== Splicing factor 3A subunit 2 (Sf3a2), Mus musculus (entries 1 to 160 of 321) ==

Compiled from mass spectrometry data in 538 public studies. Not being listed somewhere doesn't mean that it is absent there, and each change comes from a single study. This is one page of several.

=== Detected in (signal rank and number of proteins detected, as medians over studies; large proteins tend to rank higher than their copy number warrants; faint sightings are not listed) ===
- bone marrow inflammatory monocytes | no. 550 of 6700 (1 study)
- orthotopic ovarian tumor | no. 250 of 930 (1 study)
- forebrain excitatory neurons | no. 610 of 4700 (1 study)
- lung adenocarcinoma cells | no. 680 of 5500 (1 study)
- mIMCD-3 cells | no. 720 of 5100 (2 studies, 610 to 830)
- E0771 cells | no. 790 of 6000 (1 study)
- CD4+ T cells | no. 800 of 6100 (9 studies, middle half 800 to 1000)
- blood progenitor cells | no. 960 of 8300 (1 study)
- retinal progenitor cells | no. 760 of 4700 (1 study)
- J774A.1 cells | no. 870 of 5900 (1 study)
- lineage-negative bone marrow cells | no. 720 of 4000 (1 study)
- Neuro-2a cells | no. 850 of 5200 (4 studies, 670 to 950)
- spermatocytes | no. 1000 of 7000 (1 study)
- IMG microglial cells | no. 1100 of 7700 (2 studies, 920 to 1200)
- small cell lung cancer cells | no. 940 of 5700 (1 study)
- pancreatic epithelial cells | no. 930 of 5400 (1 study)
- GT1-7 cells | no. 830 of 4200 (1 study)
- primary myoblasts | no. 920 of 5000 (2 studies, 700 to 1200)
- CD8+ T cells | no. 1100 of 6500 (15 studies, middle half 770 to 1500)
- induced regulatory T cells | no. 820 of 3800 (1 study)
- posterior presomitic mesoderm | no. 1200 of 7400 (1 study)
- somites | no. 1200 of 7500 (1 study)
- CGR8 cells | no. 1100 of 6000 (1 study)
- MEF cells | no. 1000 of 5100 (1 study)
- hepatoma cells | no. 1300 of 8600 (1 study)
- hematopoietic progenitor cells | no. 1200 of 6600 (1 study)
- anterior presomitic mesoderm | no. 1200 of 7500 (1 study)
- inhibitory forebrain neurons | no. 900 of 3800 (1 study)
- naive CD8+ T cells | no. 1000 of 4700 (2 studies, 970 to 1100)
- activated B cells | no. 1300 of 7800 (2 studies, 1200 to 1500)
- naive CD4+ T cells | no. 930 of 3800 (3 studies, 650 to 1000)
- Hepa 1-6 cells | no. 1200 of 6100 (2 studies)
- neural stem cells | no. 960 of 4000 (3 studies, 860 to 1000)
- lymph node T cells | no. 1300 of 7000 (1 study)
- type II pneumocytes | no. 610 of 1600 (1 study)
- embryo | no. 1200 of 5700 (1 study)
- BV-2 cells | no. 1200 of 6100 (4 studies, 490 to 1300)
- kidney medullary cells | no. 1000 of 4200 (1 study)
- MIN6 cells | no. 1200 of 5600 (2 studies, 840 to 1600)
- pancreatic cancer cells | no. 1400 of 7100 (1 study)
- leukemia stem cells | no. 1300 of 6100 (2 studies, 710 to 1800)
- intestinal epithelial cells | no. 1400 of 7300 (1 study)
- neuroblastoma tumor | no. 1500 of 8200 (2 studies, 1100 to 1900)
- Hoxb8 progenitor cells | no. 1100 of 4800 (1 study)
- preMegE bone marrow progenitors | no. 1100 of 4200 (1 study)
- round spermatids | no. 1300 of 6100 (2 studies, 790 to 1800)
- AML cells | no. 1300 of 5600 (1 study)
- bone marrow pro/pre-B cells | no. 1100 of 4200 (1 study)
- microglia | no. 1300 of 6100 (8 studies, middle half 820 to 2300)
- bone marrow | no. 1400 of 6200 (3 studies, 910 to 1700)
- embryonic fibroblasts | no. 1200 of 5000 (23 studies, middle half 1100 to 1500)
- glomerular endothelial cells | no. 1100 of 4000 (1 study)
- T cells | no. 1400 of 6100 (3 studies, 1200 to 1600)
- jejunum | no. 1500 of 6700 (2 studies, 1300 to 1600)
- embryonic cerebral cortex | no. 1400 of 6200 (2 studies, 1200 to 1600)
- preCFU-E bone marrow progenitors | no. 1200 of 4400 (1 study)
- BMA3.1A7 cells | no. 1300 of 5500 (1 study)
- MutuDC cells | no. 1500 of 6400 (1 study)
- fibroblasts | no. 1500 of 6400 (2 studies, 730 to 2200)
- cortical cultures (Mus musculus with Human alphaherpesvirus 1) | no. 1200 of 4100 (1 study)
- immortalized bone marrow-derived macrophages | no. 1200 of 4400 (5 studies, 1100 to 2400)
- KPK cells | no. 1100 of 3700 (1 study)
- neural progenitor cells | no. 1300 of 4600 (2 studies, 1100 to 1400)
- pancreatic cancer organoids | no. 1300 of 5100 (1 study)
- cancer-associated fibroblasts | no. 1400 of 5500 (1 study)
- Hoxb8-derived macrophages | no. 1300 of 5100 (2 studies, 1300 to 1400)
- dentate gyrus granule cell layer | no. 1200 of 3700 (1 study)
- iKras PDAC cells | no. 1400 of 5100 (1 study)
- RAW264.7 cells | no. 1400 of 5100 (4 studies, 1200 to 1600)
- thymus | no. 1700 of 7800 (3 studies, 1300 to 2900)
- head | no. 1500 of 5800 (1 study)
- cortical neurons (Mus musculus with West Nile virus) | no. 1400 of 4800 (1 study)
- bone marrow monocytes | no. 1300 of 4100 (1 study)
- T-cell blasts | no. 1300 of 4100 (1 study)
- large intestine | no. 1700 of 7300 (1 study)
- neocortex | no. 1400 of 5100 (1 study)
- embryonic stem cells | no. 1400 of 4900 (26 studies, middle half 1200 to 1600)
- mesangial cells | no. 1200 of 3500 (1 study)
- B16-F10 cells | no. 1700 of 7400 (1 study)
- cytotoxic T cells | no. 1700 of 6600 (5 studies, 940 to 2100)
- peritoneal exudate cells | no. 1400 of 4700 (1 study)
- spermatogonia | no. 1600 of 5900 (2 studies, 910 to 2200)
- natural killer cells | no. 1400 of 4600 (2 studies, 1200 to 1600)
- pluripotent stem cells | no. 1700 of 7000 (1 study)
- fetal liver HSPCs | no. 1300 of 3800 (1 study)
- pre-B cells | no. 1100 of 3000 (2 studies, 810 to 1500)
- C2C12 cells | no. 1600 of 6100 (2 studies, 1500 to 1800)
- cortical neurons | no. 1600 of 5500 (7 studies, 1400 to 2700)
- ovary | no. 1800 of 6900 (2 studies, 1300 to 2200)
- MPC3 cells | no. 1100 of 2500 (1 study)
- cardiac outflow tract | no. 1700 of 6200 (1 study)
- lung neutrophils | no. 1300 of 4000 (2 studies, 1300 to 1400)
- spleen B cells | no. 1600 of 5900 (2 studies, 1600 to 1700)
- splenic red pulp macrophages | no. 1700 of 6400 (1 study)
- LM3 cells | no. 1600 of 5800 (1 study)
- KP-1 cells | no. 1300 of 3600 (1 study)
- glomeruli | no. 2100 of 9700 (1 study)
- macrophages | no. 1600 of 5500 (2 studies, 910 to 2300)
- cortical cultures | no. 1400 of 4200 (1 study)
- gastruloids | no. 1600 of 5000 (1 study)
- cultured microglia | no. 1900 of 7000 (1 study)
- spleen | no. 1800 of 6600 (11 studies, middle half 1200 to 2100)
- spleen T cells | no. 1300 of 3300 (1 study)
- stomach | no. 2000 of 7700 (3 studies, 1900 to 3000)
- blood basophils | no. 1400 of 3700 (1 study)
- tail tendon | no. 1100 of 2300 (1 study)
- paw skin | no. 1900 of 6900 (2 studies, 1300 to 2400)
- granulosa cells | no. 1300 of 3200 (1 study)
- cortical thymic epithelial cells | no. 1200 of 2900 (1 study)
- B cells | no. 1800 of 6000 (3 studies, 1100 to 2200)
- CLU177 cells | no. 1500 of 4100 (1 study)
- AML12 cells | no. 1500 of 4100 (3 studies, 880 to 2100)
- activated CD4+ T cells | no. 1600 of 4600 (2 studies, 1500 to 1600)
- B16 cells | no. 1700 of 5600 (1 study)
- Ba/F3 cells | no. 1600 of 4900 (3 studies, 1100 to 2100)
- cortical GFP-negative cells | no. 1500 of 3900 (2 studies, 1100 to 1800)
- forebrain | no. 2000 of 7600 (1 study)
- lung tumor-derived cells | no. 990 of 1800 (1 study)
- thoracic aorta | no. 2100 of 7900 (1 study)
- intestinal organoids | no. 1600 of 4600 (3 studies, 1300 to 1800)
- RIL-175 cells | no. 1000 of 1900 (1 study)
- mammary tumor cells | no. 1300 of 2800 (2 studies, 980 to 1500)
- muscle stem cells | no. 1800 of 5900 (2 studies, 1700 to 2000)
- retina | no. 1600 of 4500 (11 studies, middle half 1400 to 2400)
- osteoclasts | no. 1400 of 3400 (1 study)
- lung fibroblasts | no. 2100 of 7100 (1 study)
- spinal cord stem cell cultures | no. 1700 of 4900 (1 study)
- primary neurons | no. 2400 of 9200 (1 study)
- small intestine epithelium | no. 1600 of 4200 (2 studies, 1500 to 1800)
- marginal zone B cells | no. 1800 of 4900 (1 study)
- splenic marginal zone B cells | no. 1800 of 4900 (1 study)
- colon (Mus musculus with Citrobacter rodentium) | no. 1700 of 4700 (1 study)
- hepatocytes | no. 2100 of 6600 (3 studies, 2000 to 2700)
- Y1 cells | no. 1500 of 3400 (1 study)
- Pfa1 embryonic fibroblasts | no. 1300 of 2800 (1 study)
- ML-1 cells | no. 2100 of 7000 (1 study)
- blood myeloid cells | no. 2000 of 6000 (1 study)
- EpH4 cells | no. 1100 of 1800 (1 study)
- Paneth cells (Mus musculus with Salmonella enterica) | no. 1700 of 4600 (1 study)
- cerebellum | no. 2000 of 6300 (6 studies, 940 to 3100)
- NIH-3T3 cells | no. 1800 of 4900 (7 studies, 720 to 2100)
- LLC cells | no. 1900 of 5500 (1 study)
- embryo head | no. 2200 of 7400 (1 study)
- pancreatic islets | no. 2000 of 5900 (5 studies, 1200 to 3600)
- Paneth cells | no. 1800 of 4600 (1 study)
- activated splenocytes | no. 1900 of 5000 (1 study)
- splenic CD4+ T cells | no. 1100 of 1700 (1 study)
- bone marrow-derived dendritic cells (Mus musculus with Murine coronavirus) | no. 1300 of 2600 (1 study)
- Pfa1 cells | no. 1700 of 4100 (1 study)
- neural retina | no. 2100 of 6200 (2 studies, 1300 to 3000)
- olfactory bulb | no. 2000 of 5200 (2 studies, 1800 to 2100)
- Th17 cells | no. 1800 of 4600 (2 studies, 1500 to 2100)
- testis | no. 2100 of 5900 (7 studies, 1500 to 3200)
- brain endothelial cells | no. 1800 of 4300 (5 studies, 1100 to 3100)
- circle of Willis | no. 1700 of 4000 (1 study)
- mini-oocytes | no. 2100 of 6000 (1 study)
- hematopoietic stem cells | no. 1900 of 4900 (2 studies, 730 to 3200)
- gastric epithelial cells | no. 1800 of 4400 (1 study)
- dorsal root ganglion | no. 2600 of 8800 (2 studies, 2300 to 2900)
- morula | no. 1800 of 4300 (2 studies, 1000 to 2600)